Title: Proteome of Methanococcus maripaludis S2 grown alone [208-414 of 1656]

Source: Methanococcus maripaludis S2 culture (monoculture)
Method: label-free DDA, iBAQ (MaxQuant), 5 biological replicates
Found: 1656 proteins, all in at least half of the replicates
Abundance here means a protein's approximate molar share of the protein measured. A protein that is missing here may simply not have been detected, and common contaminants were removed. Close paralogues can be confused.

MMP1299 (Carbonic anhydrase): 0.072%; tbp (TATA-box-binding protein): 0.072%; hdrB1 (H(2)/formate:CoB-CoM heterodisulfide,ferredoxin reductase subunit B1): 0.072%; MMP1070 (Conserved hypothetical archaeal protein): 0.071%; rpo1C (DNA-directed RNA polymerase subunit Rpo1C): 0.069%; tpiA (Triosephosphate isomerase): 0.069%; MMP1036 (Band 7 protein:Stomatin): 0.068%; purM (Phosphoribosylformylglycinamidine cyclo-ligase): 0.068%; hmdII (H(2)-forming methylenetetrahydromethanopterin dehydrogenase related protein): 0.067%.
ilvE (Branched-chain-amino-acid aminotransferase): 0.067%; MMP0271 (ATP binding putative nickel incorporation protein): 0.064%; acd (Acetate--CoA ligase (ADP-forming)): 0.064%; MMP1252 (CBS domain): 0.063%; DVU_3023 (Sigma-54 dependent DNA-binding response regulator) from Nitratidesulfovibrio vulgaris: 0.063%; argJ (Glutamate N-acetyltransferase): 0.063%; MMP0373 (Uncharacterized protein): 0.062%; MMP0250 (Ribosome maturation protein SDO1): 0.062%; gltB (Archaeal glutamate synthase): 0.062%.
ilvD (Dihydroxy-acid dehydratase): 0.062%; guaB (Inosine-5-monophosphate dehydrogenase): 0.062%; flaC (Flagella accessory protein C): 0.062%; rpoB2 (DNA-directed RNA polymerase): 0.062%; nop10 (Ribosome biogenesis protein Nop10): 0.061%; ilvN (Acetohydroxyacid synthase small subunit): 0.061%; pcn (DNA polymerase sliding clamp): 0.061%; MMP0629 (Conserved hypothetical archaeal protein): 0.061%; MMP0312 (Conserved hypothetical archaeal protein): 0.061%.
purD (Phosphoribosylamine--glycine ligase): 0.061%; comA ((2R)-phospho-3-sulfolactate synthase): 0.06%; purB (Adenylosuccinate lyase): 0.06%; pycB (Pyruvate carboxylase subunit B): 0.06%; MMP1116 (Endoglucanase): 0.06%; MMP0965 (Formylmethanofuran dehydrogenase subunit E related protein): 0.059%; porC (Pyruvate oxidoreductase (Synthase) subunit gamma): 0.059%; MMP1218 (Ornithine cyclodeaminase): 0.058%; rpoD (DNA-directed RNA polymerase, subunit D): 0.057%.
rpm (Transcription elongation factor IIS/RNA polymerase subunit homolog): 0.056%; argC (N-acetyl-gamma-glutamyl-phosphate reductase): 0.056%; fdhB1 (F420-dependent formate dehydrogenase 1 subunit beta): 0.055%; MMP0413 (Methyl-accepting chemotaxis protein): 0.055%; ilvB (Acetolactate synthase): 0.055%; MMP0420 (CBS domain Related protein): 0.055%; MMP0182 (Uncharacterized protein): 0.055%; MMP1714 (Robl_LC7 domain-containing protein): 0.054%; sucD (Succinate--CoA ligase): 0.054%.
guaAB (GMP synthase [glutamine-hydrolyzing] subunit B): 0.054%; trmY (tRNA (pseudouridine(54)-N(1))-methyltransferase): 0.054%; speE (Polyamine aminopropyltransferase): 0.054%; tolQ-2 (TolQ protein) from Nitratidesulfovibrio vulgaris: 0.053%; vhuU (F420-non-reducing hydrogenase vhu subunit U): 0.053%; MMP0908 (CBS domain): 0.053%; MMP1550 (NADP oxidoreductase, coenzyme F420-dependent): 0.053%; leuA (2-isopropylmalate synthase): 0.052%; rpa (Replication protein A): 0.052%.
argS (Arginine--tRNA ligase): 0.052%; serA (D-3-phosphoglycerate dehydrogenase): 0.052%; MMP0335 (Uncharacterized protein): 0.052%; MMP1148 (Putative snRNP Sm-like protein): 0.051%; proS (Proline--tRNA ligase): 0.051%; MMP1302 (Selenium-binding protein): 0.05%; MMP0623 (TIGR00266 family protein): 0.049%; gatD (Glutamyl-tRNA(Gln) amidotransferase subunit D): 0.048%; carB (Carbamoyl-phosphate synthase large chain): 0.047%.
MMP1428 (Preprotein translocase subunit SecG): 0.047%; MMP0252 (Uncharacterized protein): 0.047%; apgM (2,3-bisphosphoglycerate-independent phosphoglycerate mutase): 0.046%; mfnB ((5-formylfuran-3-yl)methyl phosphate synthase): 0.046%; porD (Pyruvate oxidoreductase (Synthase) subunit delta): 0.046%; MMP1217 (Conserved hypothetical archaeal protein): 0.046%; rpl37e (Large ribosomal subunit protein eL37): 0.045%; MMP1712 (Transcriptional regulator, LysR Family Member): 0.044%; mtrC (Tetrahydromethanopterin S-methyltransferase subunit C): 0.044%.
tfb (Transcription initiation factor IIB): 0.043%; lysC (Aspartokinase): 0.043%; rpiA (Ribose-5-phosphate isomerase A): 0.043%; MMP1593 (DUF1743 domain-containing protein): 0.043%; MMP0605 (K Homology domain-containing protein): 0.043%; MMP0429 (DUF211 domain-containing protein): 0.043%; MMP0542 (Phosphoserine phosphatase): 0.043%; MMP1259 (NAD(P)H: rubredoxin oxidoreductase (NPOR)): 0.043%; MMP0141 (Conserved archaeal protein): 0.042%.
nadX (L-aspartate dehydrogenase): 0.042%; MMP1721 (Conserved hypothetical archaeal protein): 0.042%; idsA (Bifunctional short chain isoprenyl diphosphate synthase): 0.042%; MMP0080 (Glutamate synthase large subunit archaeal subunit 1): 0.042%; mobB (ATP/GTP-binding site motif A (P-loop):Molybdopterin-guanine dinucleotide biosynthesis protein): 0.042%; hemL (Glutamate-1-semialdehyde 2,1-aminomutase): 0.041%; hisD (Histidinol dehydrogenase): 0.041%; metG (Methionine--tRNA ligase): 0.041%; eif2g (Translation initiation factor 2 subunit gamma): 0.041%.
hom (Homoserine dehydrogenase): 0.041%; korA (2-oxoglutarate oxidoreductase alpha subunit): 0.041%; gltX (Glutamate--tRNA ligase): 0.041%; fdhA1 (F420-dependent formate dehydrogenase 1 subunit alpha): 0.041%; hisE (Phosphoribosyl-ATP pyrophosphatase): 0.041%; thi4 (Thiamine thiazole synthase): 0.04%; flpA (Fibrillarin-like rRNA/tRNA 2'-O-methyltransferase): 0.04%; cheW (Chemotaxis protein CheW): 0.04%; argB (Acetylglutamate kinase): 0.04%.
korG (2-oxoglutarate oxidoreductase gamma subunit): 0.04%; MMP0177 (Conserved hypothetical archaeal protein): 0.039%; rpo11 (DNA-directed RNA polymerase subunit Rpo11): 0.039%; porE (Conserved archaeal protein, pyruvate oxidoreductase-associated): 0.039%; MMP0543 (Chorismate-pyruvate lyase): 0.039%; gatA (Glutamyl-tRNA(Gln) amidotransferase subunit A): 0.039%; ftsY (Signal recognition particle receptor FtsY): 0.039%; DVU_2014 (Metallo-beta-lactamase family protein) from Nitratidesulfovibrio vulgaris: 0.039%; radA (DNA repair and recombination protein RadA): 0.039%.
purQ (Phosphoribosylformylglycinamidine synthase subunit PurQ): 0.038%; vhuB (Polyferredoxin, associated with F420-non-reducing hydrogenase): 0.038%; hpcE (5-oxopent-3-ene-1,2,5-tricarboxylate decarboxylase): 0.038%; MMP1328 (Enolase): 0.038%; MMP1021 (Uncharacterized protein): 0.038%; MMP0592 (Uncharacterized protein): 0.038%; ppaC (Inorganic pyrophosphatase, manganese-dependent): 0.038%; cobA (Uroporphyrin-III C-methyltransferase): 0.037%; MMP1210 (HTH cro/C1-type domain-containing protein): 0.037%.
trpS (Tryptophan--tRNA ligase): 0.037%; MMP1223 (Conserved hypothetical archaeal protein): 0.037%; pycA (Pyruvate carboxylase subunit A): 0.037%; rimK (Putative SSU ribosomal protein S6 modification protein): 0.037%; MMP1473 (DUF356 domain-containing protein): 0.037%; mptA (GTP cyclohydrolase MptA): 0.036%; pyrE (Orotate phosphoribosyltransferase): 0.036%; MMP0437 (Gamma-glutamyl:cysteine ligase YbdK (ATP-grasp superfamily)): 0.036%; DVU_0641 (DUF342 domain-containing protein) from Nitratidesulfovibrio vulgaris: 0.035%.
thiC (Phosphomethylpyrimidine synthase): 0.035%; alaS (Alanine--tRNA ligase): 0.035%; MMP0049 (Carbonic anhydrase (Gamma family Zn(II)-dependent enzymes)): 0.035%; MMP0086 (Putative transcriptional regulatory protein MMP0086): 0.035%; glyS (Glycine--tRNA ligase): 0.035%; pan (Proteasome-activating nucleotidase): 0.035%; MMP0596 (RNA 2-O-methyl modification protein (NOP5/NOP56)): 0.034%; MMP1358 (Ferredoxin): 0.034%; MMP1115 (Transketolase, N terminal half): 0.034%.
hdrC1 (H(2)/formate:CoB-CoM heterodisulfide,ferredoxin reductase subunit C1): 0.034%; gatE (Glutamyl-tRNA(Gln) amidotransferase subunit E): 0.033%; MMP1288 (Anhydromevalonate phosphate decarboxylase): 0.033%; rpe (Ribulose-phosphate 3-epimerase): 0.033%; argD (Acetylornithine aminotransferase): 0.033%; gatB (Aspartyl/glutamyl-tRNA(Asn/Gln) amidotransferase subunit B): 0.033%; MMP1427 (UPF0210 protein MMP1427): 0.033%; cmk (Cytidylate kinase): 0.033%; MMP1113 (Transketoloase, C terminal half): 0.033%.
MMP0344 (Conserved hypothetical archaeal protein): 0.033%; purT (Formate-dependent phosphoribosylglycinamide formyltransferase): 0.033%; flaB3 (Flagellin): 0.032%; MMP0567 (Acyl-CoA thioester hydrolase): 0.032%; rpo5 (DNA-directed RNA polymerase subunit Rpo5): 0.032%; nrdD (Anaerobic Ribonucleoside-triphosphate reductase): 0.031%; MMP0052 (CBS domain-containing protein): 0.031%; mtrE (Tetrahydromethanopterin S-methyltransferase subunit E): 0.031%; MMP1015 (Transcription factor CBF/NF-Y/archaeal histone:Histone-fold/TFIID-TAF/NF-Y domain): 0.031%.
MMP0658 (FeMo cofactor biosynthesis protein NifB): 0.03%; prsA (Ribose-phosphate pyrophosphokinase): 0.03%; rfcS (Replication factor C small subunit): 0.03%; ileS (Isoleucine--tRNA ligase): 0.03%; MMP1509 (UPF0212 protein MMP1509): 0.03%; MMP0593 (Walker type ATPase): 0.03%; MMP0929 (Methyl-accepting chemotaxis protein (MCP)): 0.03%; mdh (Malate dehydrogenase): 0.03%; MMP0618 (Uncharacterized protein MMP0618): 0.03%.
moaE (Molybdopterin biosynthesis MoaE): 0.029%; MMP1634 (UPF0033 domain-containing protein): 0.029%; MMP0738 (Elongation factor Tu, domain 2): 0.029%; MMP1261 (DZANK-type domain-containing protein): 0.029%; cofE (Coenzyme F420:L-glutamate ligase): 0.028%; purE (N5-carboxyaminoimidazole ribonucleotide mutase): 0.028%; korB (2-oxoglutarate oxidoreductase beta subunit): 0.028%; MMP0278 (CBS domain-containing protein): 0.028%; MMP0884 (Uncharacterized protein): 0.027%.
argH (Argininosuccinate lyase): 0.027%; dut (dUTP diphosphatase): 0.027%; MMP0020 (Putative nickel-responsive regulator): 0.027%; MMP0657 (UPF0237 protein MMP0657): 0.027%; MMP1359 (CBS domain-containing protein): 0.027%; DVU_0062 (RND efflux system, outer membrane protein, NodT family) from Nitratidesulfovibrio vulgaris: 0.027%; lysA (Diaminopimelate decarboxylase): 0.027%; MMP1137 (Lrp-Like Transcriptional regulatory proteins, AsnC family): 0.027%; MMP1030 (Conserved hypothetical archaeal protein): 0.026%.
cbiL (Precorrin-2 C-20 methyltransferase): 0.026%; MMP0154 (UPF0288 protein MMP0154): 0.026%; hisG (ATP phosphoribosyltransferase): 0.026%; pheS (Phenylalanine--tRNA ligase alpha subunit): 0.026%; upp (Uracil phosphoribosyltransferase): 0.026%; porF (Ferredoxin): 0.026%; rpo10 (DNA-directed RNA polymerase subunit Rpo10): 0.025%; MMP1240 (O-phospho-L-seryl-tRNA:Cys-tRNA synthase): 0.025%; MMP1161 (Conserved hypothetical Archael protein): 0.025%.
pyrG (CTP synthase): 0.025%; MMP1549 (AP endonuclease, family 2): 0.025%; rpoE2 (Transcription elongation factor Spt4): 0.025%; MMP0302 (Uncharacterized protein): 0.025%; MMP1100 (Putative transricptional regulator): 0.025%; MMP1704 (Conserved hypothetical archeal protein): 0.025%; iorB2 (Indolepyruvate oxidoreductase subunit beta 2): 0.024%; MMP1520 (ATP/GTP-binding site motif A (P-loop):HypB/UreG, nucleotide-binding:Hydrogenase accessory protein HypB): 0.024%; lysS (Lysine--tRNA ligase): 0.024%.
ribB (3,4-dihydroxy-2-butanone 4-phosphate synthase): 0.024%; sucC (Succinate-CoA ligase (ADP-forming), beta chain): 0.024%; MMP0421 (Methanogenesis marker protein 7): 0.024%; MMP0262 (Uncharacterized protein): 0.024%; pgk (Phosphoglycerate kinase): 0.024%; eif6 (Translation initiation factor 6): 0.024%; top6A (Type 2 DNA topoisomerase 6 subunit A): 0.024%; MMP1090 (UDP-glucose 4-epimerase related): 0.024%; purO (IMP cyclohydrolase): 0.023%.